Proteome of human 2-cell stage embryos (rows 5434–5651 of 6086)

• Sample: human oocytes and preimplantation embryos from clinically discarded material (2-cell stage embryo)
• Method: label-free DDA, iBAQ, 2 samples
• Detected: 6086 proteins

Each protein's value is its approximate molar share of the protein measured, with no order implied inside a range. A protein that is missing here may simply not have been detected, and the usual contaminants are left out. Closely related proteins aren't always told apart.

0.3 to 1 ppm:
• ACAD10, Acyl-CoA dehydrogenase family member 10
• ADGRV1, Adhesion G-protein coupled receptor V1
• AGO1, Protein argonaute-1
• AKAP11, A-kinase anchor protein 11
• ALKBH7, Alpha-ketoglutarate-dependent dioxygenase alkB homolog 7, mitochondrial
• ALKBH8, tRNA (carboxymethyluridine(34)-5-O)-methyltransferase ALKBH8
• ANOS1, Anosmin-1
• APLP2, Amyloid beta precursor like protein 2
• ARHGAP10, Rho GTPase-activating protein 10
• ARHGAP11A, Rho GTPase-activating protein 11A
• ARHGEF12, Rho guanine nucleotide exchange factor 12
• ARHGEF6, Rho guanine nucleotide exchange factor 6
• ASAP2, Arf-GAP with SH3 domain, ANK repeat and PH domain-containing protein 2
• ASCC1, Activating signal cointegrator 1 complex subunit 1
• ATAD2, ATPase family AAA domain-containing protein 2
• ATXN1L, Ataxin-1-like
• BCR, Breakpoint cluster region protein
• BEND3, BEN domain-containing protein 3
• BLTP2, Bridge-like lipid transfer protein family member 2
• BRCA1, Breast cancer type 1 susceptibility protein
• BRD8, Bromodomain-containing protein 8
• BTD, Biotinidase
• C2CD2, C2 domain-containing protein 2
• C5orf34, Uncharacterized protein C5orf34
• CAND2, Cullin-associated NEDD8-dissociated protein 2
• CCDC141, Coiled-coil domain-containing protein 141
• CDC73, Parafibromin
• CDCA2, Cell division cycle-associated protein 2
• CDH4, Cadherin-4
• CDK11A, Cyclin-dependent kinase 11A
• CDK12, Cyclin-dependent kinase 12
• CEP170, Centrosomal protein of 170 kDa
• CHKB, Choline/ethanolamine kinase
• CHST11, Carbohydrate sulfotransferase 11
• CLASP1, CLIP-associating protein 1
• CLEC16A, Protein CLEC16A
• COBLL1, Cordon-bleu protein-like 1
• CRAMP1, Protein cramped-like
• CSTF3, Cleavage stimulation factor subunit 3
• CUX1, Protein CASP
• CYFIP2, Cytoplasmic FMR1-interacting protein 2
• DAB1, Disabled homolog 1
• DCAF15, DDB1- and CUL4-associated factor 15
• DENND6A, Protein DENND6A
• DGKK, Diacylglycerol kinase kappa
• DHX8, ATP-dependent RNA helicase DHX8
• DNAJC2, DnaJ homolog subfamily C member 2
• DOCK9, Dedicator of cytokinesis protein 9
• DVL1/DVL1P1, Segment polarity protein dishevelled homolog DVL-1
• DVL3, Segment polarity protein dishevelled homolog DVL-3
• EDIL3, EGF-like repeat and discoidin I-like domain-containing protein 3
• EEFSEC, Selenocysteine-specific elongation factor
• EEPD1, Endonuclease/exonuclease/phosphatase family domain-containing protein 1
• EHMT2, Histone-lysine N-methyltransferase EHMT2
• ENGASE, Cytosolic endo-beta-N-acetylglucosaminidase
• ENO2, Gamma-enolase
• EPC2, Enhancer of polycomb homolog 2
• EPHA8, Ephrin type-A receptor 8
• ERCC8, DNA excision repair protein ERCC-8
• EXOC6B, Exocyst complex component 6B
• F11R, Junctional adhesion molecule A
• FA2H, Fatty acid 2-hydroxylase
• FAM133B, Protein FAM133B
• FAM83H, Protein FAM83H
• FASTKD1, FAST kinase domain-containing protein 1, mitochondrial
• FGD6, FYVE, RhoGEF and PH domain-containing protein 6
• FGGY, FGGY carbohydrate kinase domain-containing protein
• FHL2, Four and a half LIM domains protein 2
• FHOD3, FH1/FH2 domain-containing protein 3
• FLNC, Filamin-C
• FNDC3A, Fibronectin type-III domain-containing protein 3A
• FRA10AC1, Protein FRA10AC1
• GALC, Galactocerebrosidase
• GGA2, ADP-ribosylation factor-binding protein GGA2
• GGT7, Glutathione hydrolase 7
• GNL2, Nucleolar GTP-binding protein 2
• GPBP1L1, Vasculin-like protein 1
• GTF3C1, General transcription factor 3C polypeptide 1
• HDLBP, Vigilin
• HEXD, Hexosaminidase D
• HMGCR, 3-hydroxy-3-methylglutaryl-coenzyme A reductase
• ICE1, Little elongation complex subunit 1
• IFI35, Interferon-induced 35 kDa protein
• IRF2BP1, Interferon regulatory factor 2-binding protein 1
• IWS1, Protein IWS1 homolog
• KATNAL2, Katanin p60 ATPase-containing subunit A-like 2
• KBTBD7, Kelch repeat and BTB domain-containing protein 7
• KIF21B, Kinesin-like protein KIF21B
• KMT2A, Histone-lysine N-methyltransferase 2A
• KTI12, Protein KTI12 homolog
• LARGE1, Xylosyl- and glucuronyltransferase LARGE1
• LARGE2, Xylosyl- and glucuronyltransferase LARGE2
• LLGL1, Lethal(2) giant larvae protein homolog 1
• LRCH4, Leucine-rich repeat and calponin homology domain-containing protein 4
• MAD1L1, Mitotic spindle assembly checkpoint protein MAD1
• MAML1, Mastermind-like protein 1
• MCM8, DNA helicase MCM8
• MED13, Mediator of RNA polymerase II transcription subunit 13
• MED19, Mediator of RNA polymerase II transcription subunit 19
• MEN1, Menin
• MET, Hepatocyte growth factor receptor
• METTL17, Ribosome assembly protein METTL17, mitochondrial
• MICU1, Calcium uptake protein 1, mitochondrial
• MKI67, Proliferation marker protein Ki-67
• MON1B, Vacuolar fusion protein MON1 homolog B
• MRPS2, Small ribosomal subunit protein uS2m
• MTA3, Metastasis-associated protein MTA3
• MTIF3, Translation initiation factor IF-3, mitochondrial
• MTPAP, Poly(A) RNA polymerase, mitochondrial
• MUL1, Mitochondrial ubiquitin ligase activator of NFKB 1
• MYNN, Myoneurin
• NFATC4, Nuclear factor of activated T-cells, cytoplasmic 4
• NFKB1, Nuclear factor NF-kappa-B p105 subunit
• NIFK, MKI67 FHA domain-interacting nucleolar phosphoprotein
• NINL, Ninein-like protein
• NIPBL, Nipped-B-like protein
• NOP2, 28S rRNA (cytosine(4447)-C(5))-methyltransferase
• NRXN1, Neurexin-1
• NSMCE4A, Non-structural maintenance of chromosomes element 4 homolog A
• ORC5, Origin recognition complex subunit 5
• PBRM1, Protein polybromo-1
• PCDH1, Protocadherin-1
• PCID2, PCI domain-containing protein 2
• PCMTD1, Protein-L-isoaspartate O-methyltransferase domain-containing protein 1
• PDK1, [Pyruvate dehydrogenase (acetyl-transferring)] kinase isozyme 1, mitochondrial
• PEPD, Xaa-Pro dipeptidase
• PHF3, PHD finger protein 3
• PIBF1, Progesterone-induced-blocking factor 1
• PIGA, Phosphatidylinositol N-acetylglucosaminyltransferase subunit A
• PIK3C2B, Phosphatidylinositol 4-phosphate 3-kinase C2 domain-containing subunit beta
• PIP5K1C, Phosphatidylinositol 4-phosphate 5-kinase type-1 gamma
• PKP4, Plakophilin-4
• PLCL2, Inactive phospholipase C-like protein 2
• POLA2, DNA polymerase alpha subunit B
• POLR3B, DNA-directed RNA polymerase III subunit RPC2
• PPFIA1, Liprin-alpha-1
• PPL, Periplakin
• PPM1G, Protein phosphatase 1G
• PPP1R12B, Protein phosphatase 1 regulatory subunit 12B
• PPP1R37, Protein phosphatase 1 regulatory subunit 37
• PRMT9, Protein arginine N-methyltransferase 9
• PRPS2, Ribose-phosphate pyrophosphokinase 2
• PTPN6, Tyrosine-protein phosphatase non-receptor type 6
• PYCARD, Apoptosis-associated speck-like protein containing a CARD
• PYCR3, Pyrroline-5-carboxylate reductase 3
• RAB23, Ras-related protein Rab-23
• RAB3IP, Rab-3A-interacting protein
• RALBP1, RalA-binding protein 1
• RAP1GAP2, Rap1 GTPase-activating protein 2
• RB1, Retinoblastoma-associated protein
• RBM41, RNA-binding protein 41
• RERE, Arginine-glutamic acid dipeptide repeats protein
• RIPK1, Receptor-interacting serine/threonine-protein kinase 1
• RNF113A, E3 ubiquitin-protein ligase RNF113A
• RNF169, E3 ubiquitin-protein ligase RNF169
• RUNDC1, RUN domain-containing protein 1
• SAFB2, Scaffold attachment factor B2
• SBNO2, Protein strawberry notch homolog 2
• SEMA4C, Semaphorin-4C
• SERPINI1, Neuroserpin
• SETX, Probable helicase senataxin
• SGK3, Serine/threonine-protein kinase Sgk3
• SLC1A3, Excitatory amino acid transporter 1
• SMARCC1, SWI/SNF complex subunit SMARCC1
• SMG1, Serine/threonine-protein kinase SMG1
• SMPD2, Sphingomyelin phosphodiesterase 2
• SMPD4, Sphingomyelin phosphodiesterase 4
• SNRNP48, U11/U12 small nuclear ribonucleoprotein 48 kDa protein
• SON, Protein SON
• SPAG5, Sperm-associated antigen 5
• SPAST, Spastin
• SPECC1, Cytospin-B
• SPEN, Msx2-interacting protein
• SPTBN2, Spectrin beta chain, non-erythrocytic 2
• SSH1, Protein phosphatase Slingshot homolog 1
• SYDE2, Rho GTPase-activating protein SYDE2
• TBC1D32, Protein broad-minded
• TENT5B, Terminal nucleotidyltransferase 5B
• THBS4, Thrombospondin-4
• THOC1, THO complex subunit 1
• TJP2, Tight junction protein 2
• TMCO4, Transmembrane and coiled-coil domain-containing protein 4
• TMEM181, Transmembrane protein 181
• TMEM201, Transmembrane protein 201
• TMEM64, Transmembrane protein 64
• TNFAIP2, Tumor necrosis factor alpha-induced protein 2
• TNRC6A, Trinucleotide repeat-containing gene 6A protein
• TNRC6B, Trinucleotide repeat-containing gene 6B protein
• TNS2, Tensin-2
• TOP3A, DNA topoisomerase 3-alpha
• TPM2, Tropomyosin beta chain
• TRANK1, TPR and ankyrin repeat-containing protein 1
• TRMT5, tRNA (guanine(37)-N(1))-methyltransferase
• TRMU, Mitochondrial tRNA-specific 2-thiouridylase 1
• TSPAN6, Tetraspanin-6
• TTC1, Tetratricopeptide repeat protein 1
• TTF1, Transcription termination factor 1
• UBE4A, Ubiquitin conjugation factor E4 A
• USP31, Ubiquitin carboxyl-terminal hydrolase 31
• USP4, Ubiquitin carboxyl-terminal hydrolase 4
• USP8, Ubiquitin carboxyl-terminal hydrolase 8
• UTP15, U3 small nucleolar RNA-associated protein 15 homolog
• VAT1L, Synaptic vesicle membrane protein VAT-1 homolog-like
• VLDLR, Very low-density lipoprotein receptor
• WDR20, WD repeat-containing protein 20
• WDR36, WD repeat-containing protein 36
• WNK1, Serine/threonine-protein kinase WNK1
• WWC3, Protein WWC3
• XRN1, 5'-3' exoribonuclease 1
• ZBTB9, Zinc finger and BTB domain-containing protein 9
• ZNF12, Zinc finger protein 12
• ZNF316, Zinc finger protein 316
• ZNF416, Zinc finger protein 416
• ZNF564, Zinc finger protein 564
• ZNF608, Zinc finger protein 608
• ZNF70, Zinc finger protein 70
• ZNF799/ZNF443, Zinc finger protein 799
• ZYG11B, Protein zyg-11 homolog B